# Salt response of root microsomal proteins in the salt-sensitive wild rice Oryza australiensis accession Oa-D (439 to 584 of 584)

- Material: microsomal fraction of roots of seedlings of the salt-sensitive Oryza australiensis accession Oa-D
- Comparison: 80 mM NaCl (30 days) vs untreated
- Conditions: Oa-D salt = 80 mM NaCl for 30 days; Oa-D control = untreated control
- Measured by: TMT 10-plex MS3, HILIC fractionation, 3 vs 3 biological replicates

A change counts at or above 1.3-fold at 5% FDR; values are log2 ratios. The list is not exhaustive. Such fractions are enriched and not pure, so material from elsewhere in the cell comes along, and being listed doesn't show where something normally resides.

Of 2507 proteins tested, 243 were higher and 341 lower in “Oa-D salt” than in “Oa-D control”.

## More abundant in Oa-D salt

| Gene or accession | Protein name | Log2 fold change | Replicates agreeing |
| --- | --- | --- | --- |
| I1NL91 | Carboxypeptidase | +0.4 | 3/3 |
| A0A0D3F014 | NADP-dependent oxidoreductase domain-containing protein | +0.4 | 3/3 |
| A0A0D3F629 | thioredoxin-dependent peroxiredoxin | +0.4 | 3/3 |
| I1QPA5 | aldehyde dehydrogenase (NAD(+)) | +0.4 | 3/3 |
| A0A0E0IGR1 | FAS1 domain-containing protein | +0.4 | 3/3 |
| A0A0E0EPI0 | Polyadenylate-binding protein | +0.4 | 3/3 |
| A0A0D3FYB5 | Remorin C-terminal domain-containing protein | +0.4 | 3/3 |
| A0A0E0M3U7 | Endoglucanase | +0.4 | 3/3 |
| OsI_13501 | Cysteine synthase | +0.4 | 3/3 |
| A0A0E0MAV7 | PH domain-containing protein | +0.4 | 3/3 |
| A0A0D3G1S1 | DUF3700 domain-containing protein | +0.4 | 3/3 |
| A0A0D3EQW4 | Uncharacterized protein | +0.4 | 3/3 |
| A0A0E0D5L0 | Protein kinase domain-containing protein | +0.4 | 3/3 |
| A0A0E0CQR2 | Peptidase A1 domain-containing protein | +0.4 | 3/3 |
| A0A0D3H2I8 | Uncharacterized protein | +0.4 | 3/3 |
| A0A0D3EVH6 | Uncharacterized protein | +0.4 | 3/3 |
| OsI_09380 | Phosphate transporter PHO1-2 | +0.4 | 3/3 |
| A0A0E0NLX4 | Diacylglycerol kinase | +0.4 | 3/3 |
| A0A0E0KRC9 | PLAT domain-containing protein | +0.4 | 3/3 |
| LOC127767425 | Mitochondrial import receptor subunit TOM20 | +0.4 | 3/3 |
| A0A0D3F0B8 | Proteasome subunit alpha type | +0.4 | 3/3 |
| A0A0E0J800 | glutathione transferase | +0.4 | 3/3 |
| A0A0E0G0C3 | Eukaryotic translation initiation factor 3 subunit J | +0.4 | 3/3 |
| A0A0D3GV25 | Ricin B lectin domain-containing protein | +0.4 | 3/3 |

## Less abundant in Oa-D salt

| Gene or accession | Name | Log2 fold change | Replicates agreeing |
| --- | --- | --- | --- |
| A0A0E0IEZ0 | Ribosomal protein L22 | -0.5 | 3/3 |
| A0A0E0D5U4 | Calcium load-activated calcium channel | -0.5 | 3/3 |
| A0A0E0GWU4 | Uncharacterized protein | -0.5 | 3/3 |
| A0A0E0MEH8 | ER membrane protein complex subunit 10 | -0.5 | 3/3 |
| A0A0D3ELF4 | Glycosyltransferase family 92 protein | -0.5 | 3/3 |
| A0A0E0BX70 | Glutathione hydrolase | -0.5 | 3/3 |
| A0A0E0IZV9 | Uncharacterized protein | -0.5 | 3/3 |
| A0A0E0LRD5 | Uncharacterized protein | -0.5 | 3/3 |
| A0A0E0FPE6 | ABC transporter domain-containing protein | -0.5 | 3/3 |
| A0A0E0GUX4 | Large ribosomal subunit protein uL4 C-terminal domain-containing protein | -0.5 | 3/3 |
| A0A0E0L2C5 | Cation-transporting ATPase | -0.5 | 3/3 |
| A0A0E0K399 | UDP-glucose:glycoprotein glucosyltransferase | -0.5 | 3/3 |
| A0A0D3H9Y5 | Transmembrane 9 superfamily member | -0.5 | 3/3 |
| A0A0E0EZZ5 | Major facilitator superfamily (MFS) profile domain-containing protein | -0.5 | 3/3 |
| A0A0D3FJJ4 | Sucrose synthase | -0.5 | 3/3 |
| A0A0D3FVE7 | Calnexin | -0.5 | 3/3 |
| A0A0D3ES15 | NAB domain-containing protein | -0.5 | 3/3 |
| A0A0E0HTU7 | Amino acid transporter transmembrane domain-containing protein | -0.5 | 3/3 |
| A0A0E0LIX4 | Calreticulin | -0.5 | 3/3 |
| A0A0E0N3W8 | non-specific serine/threonine protein kinase | -0.5 | 3/3 |
| A0A0D3FCN9 | Tubulin beta chain | -0.5 | 3/3 |
| A0A0D3FY37 | Uncharacterized protein | -0.5 | 3/3 |
| A0A0E0K3J8 | Uncharacterized protein | -0.5 | 3/3 |
| A0A0E0KV61 | Uncharacterized protein | -0.5 | 3/3 |
| A0A0E0DKU2 | Methionine S-methyltransferase | -0.5 | 3/3 |
| A0A0E0DKC0 | ACB domain-containing protein | -0.5 | 3/3 |
| A0A0E0LR18 | Phytocyanin domain-containing protein | -0.5 | 3/3 |
| A0A0E0JXU2 | Aspartate aminotransferase | -0.5 | 3/3 |
| A0A0E0QC10 | Uncharacterized protein | -0.5 | 3/3 |
| A0A0E0E6F2 | Endoplasmin homolog | -0.4 | 3/3 |
| OsI_06408 | RRM domain-containing protein | -0.4 | 3/3 |
| A0A0E0KL09 | soluble epoxide hydrolase | -0.4 | 3/3 |
| A0A0E0JKJ4 | Band 7 domain-containing protein | -0.4 | 3/3 |
| A0A0E0LJL7 | C2 domain-containing protein | -0.4 | 3/3 |
| A0A0E0FFQ2 | Uncharacterized protein | -0.4 | 3/3 |
| A0A0E0C9U8 | SelT-like protein | -0.4 | 3/3 |
| A0A0D3FXD9 | non-specific serine/threonine protein kinase | -0.4 | 3/3 |
| A0A0E0LKH4 | Peptidyl-prolyl cis-trans isomerase | -0.4 | 3/3 |
| A0A0E0LJH1 | Uncharacterized protein | -0.4 | 3/3 |
| A0A0E0L1Y7 | Annexin | -0.4 | 3/3 |
| A0A0E0R118 | Cytochrome b5 heme-binding domain-containing protein | -0.4 | 3/3 |
| A0A0E0LNT2 | Uncharacterized protein | -0.4 | 3/3 |
| A0A0D3HMF4 | Obtusifoliol 14-alpha demethylase | -0.4 | 3/3 |
| A0A0E0GMV7 | plant cystathionine gamma-synthase | -0.4 | 3/3 |
| LOC127772768 | UDP-glucuronate decarboxylase | -0.4 | 3/3 |
| A0A0E0KCS5 | Nicotianamine synthase | -0.4 | 3/3 |
| A0A0E0GGY1 | RRM domain-containing protein | -0.4 | 3/3 |
| A0A0E0EAI3 | Cellulose synthase | -0.4 | 3/3 |
| A0A0E0D170 | DUF679 domain-containing protein | -0.4 | 3/3 |
| A0A0E0C8H4 | Peptidase M16 N-terminal domain-containing protein | -0.4 | 3/3 |
| I1Q4X9 | Calcineurin-like phosphoesterase domain-containing protein | -0.4 | 3/3 |
| A0A0E0IXU8 | Major facilitator superfamily (MFS) profile domain-containing protein | -0.4 | 3/3 |
| A0A0E0JS50 | Calreticulin | -0.4 | 3/3 |
| A0A0D3H9W8 | Signal peptidase complex subunit 3 | -0.4 | 3/3 |
| A0A0E0NE25 | Glycosyltransferase 61 catalytic domain-containing protein | -0.4 | 3/3 |
| A0A0E0FST5 | Reticulon-like protein | -0.4 | 3/3 |
| OsI_32807 | Uncharacterized protein | -0.4 | 3/3 |
| A0A0E0M1N5 | FAD-binding FR-type domain-containing protein | -0.4 | 3/3 |
| A0A0E0L0V9 | Signal peptidase I | -0.4 | 3/3 |
| A0A0E0FVH4 | UDP-glucuronate decarboxylase | -0.4 | 3/3 |
| A0A0E0KQV4 | Amino acid permease | -0.4 | 3/3 |
| A0A0E0CFB9 | Terpene cyclase/mutase family member | -0.4 | 3/3 |
| A0A0E0F055 | Cytochrome P450 | -0.4 | 3/3 |
| LOC127782154 | EF-hand domain-containing protein | -0.4 | 3/3 |
| A0A0D3EMX5 | Carbohydrate-binding-like fold | -0.4 | 3/3 |
| A0A0D3EKY7 | Mannosyltransferase | -0.4 | 3/3 |
| A0A0E0P4E2 | Arginase 1, mitochondrial | -0.4 | 3/3 |
| A0A0D3GA01 | Reticulon-like protein | -0.4 | 3/3 |
| A0A0E0K0L0 | Uncharacterized protein | -0.4 | 3/3 |
| A0A0D3F2T7 | Citrate synthase | -0.4 | 3/3 |
| A0A0E0M2X6 | ER membrane protein complex subunit 3 | -0.4 | 3/3 |
| A0A0D3FZW8 | alpha-1,2-Mannosidase | -0.4 | 3/3 |
| A0A0E0JUG7 | TMPIT-like protein | -0.4 | 3/3 |
| OsI_12886 | Tubulin beta chain | -0.4 | 3/3 |
| OsI_13409 | Endoplasmic reticulum oxidoreductin-1 | -0.4 | 3/3 |
| A0A0D3G7F5 | Cation-transporting ATPase | -0.4 | 3/3 |
| A0A0E0EFI9 | Glycosyltransferase 61 catalytic domain-containing protein | -0.4 | 3/3 |
| A0A0E0M5H5 | DUF7792 domain-containing protein | -0.4 | 3/3 |
| LOC127772019 | Uncharacterized protein | -0.4 | 3/3 |
| A0A0E0JVV3 | Helicase ATP-binding domain-containing protein | -0.4 | 3/3 |
| A0A0D3FKI1 | Glycosyltransferase 61 catalytic domain-containing protein | -0.4 | 3/3 |
| A0A0E0M3X8 | Synaptotagmin | -0.4 | 3/3 |
| A0A0E0BWL9 | 60S ribosomal protein L6 | -0.4 | 3/3 |
| A0A0E0C5S9 | GTP-binding protein | -0.4 | 3/3 |
| A0A0E0KF08 | Hexosyltransferase | -0.4 | 3/3 |
| A0A0E0PSE4 | BAG domain-containing protein | -0.4 | 3/3 |
| OsI_06180 | MDR-like ABC transporter | -0.4 | 3/3 |
| A0A0E0FEH4 | O-methyltransferase domain-containing protein | -0.4 | 3/3 |
| A0A0E0EAG8 | Glycoside hydrolase family 31 N-terminal domain-containing protein | -0.4 | 3/3 |
| A0A0E0KAJ8 | Probable glucan 1,3-alpha-glucosidase | -0.4 | 3/3 |
| A0A0E0KBI3 | DOD-type homing endonuclease domain-containing protein | -0.4 | 3/3 |
| A0A0E0KJ17 | Beta-glucosidase | -0.4 | 3/3 |
| A0A0D3HPA2 | 1-acylglycerol-3-phosphate O-acyltransferase | -0.4 | 3/3 |
| A0A0D3FZI7 | Alpha-1,3/1,6-mannosyltransferase ALG2 | -0.4 | 3/3 |
| A0A0E0D0W5 | ER membrane protein complex subunit 4 | -0.4 | 3/3 |
| A0A0D3F6A0 | Transmembrane 9 superfamily member | -0.4 | 3/3 |
| Os02g0135700 | Os02g0135700 protein | -0.4 | 3/3 |
| A0A0E0QLA4 | Uncharacterized protein | -0.4 | 3/3 |
| A0A0D3EIJ6 | Sphingosine-1-phosphate lyase | -0.4 | 3/3 |
| A0A0D3FDV2 | Uncharacterized protein | -0.4 | 3/3 |
| A0A0E0JKC6 | Protein ROOT HAIR DEFECTIVE 3 homolog | -0.4 | 3/3 |
| A0A0E0JV91 | Glycosyltransferase 61 catalytic domain-containing protein | -0.4 | 3/3 |
| A0A0E0JXD9 | GPI-anchor transamidase | -0.4 | 3/3 |
| A0A0E0KQA0 | AB hydrolase-1 domain-containing protein | -0.4 | 3/3 |
| A0A0E0NHI3 | Uncharacterized protein | -0.4 | 3/3 |
| A0A0E0MP25 | GDP-Man:Man(3)GlcNAc(2)-PP-Dol alpha-1,2-mannosyltransferase | -0.4 | 3/3 |
| A0A0E0CMT6 | High-affinity nitrate transporter | -0.4 | 3/3 |
| I1QY85 | Transmembrane 9 superfamily member | -0.4 | 3/3 |
| A0A0E0NMY7 | t-SNARE coiled-coil homology domain-containing protein | -0.4 | 3/3 |
| I1PAT5 | Endoplasmic reticulum vesicle transporter C-terminal domain-containing protein | -0.4 | 3/3 |
| A0A0E0MCI6 | Purple acid phosphatase | -0.4 | 3/3 |
| A0A0E0KI13 | Amidase domain-containing protein | -0.4 | 3/3 |
| A0A0E0QC82 | Peptidase A1 domain-containing protein | -0.4 | 3/3 |
| A0A0E0LYZ4 | 60S ribosomal protein L17 | -0.4 | 3/3 |
| A0A0E0KNX0 | Uncharacterized protein | -0.4 | 3/3 |
| A0A0E0NQY3 | STAS domain-containing protein | -0.4 | 3/3 |
| A0A0E0C712 | Uncharacterized protein | -0.4 | 3/3 |
| A0A0D3GBS9 | Acyl-coenzyme A oxidase | -0.4 | 3/3 |
| A0A0E0JVD3 | cycloartenol synthase | -0.4 | 3/3 |
| A0A0E0JKL9 | Aldehyde dehydrogenase 1 | -0.4 | 3/3 |
| A0A0E0KIU0 | Lipoxygenase | -0.4 | 3/3 |
| A0A0E0DJW6 | Reticulon-like protein | -0.4 | 3/3 |